## Importin subunit beta-3 (NCU02357) in Neurospora crassa [Q7S4W9]

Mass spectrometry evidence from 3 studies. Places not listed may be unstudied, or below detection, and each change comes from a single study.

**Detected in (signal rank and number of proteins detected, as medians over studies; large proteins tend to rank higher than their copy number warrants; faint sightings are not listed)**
- mycelium  rank 320 of 3600 (1 study)
- conidia  rank 320 of 3600 (1 study)
- cultured cells  rank 320 of 3200 (2 studies, 150 to 480)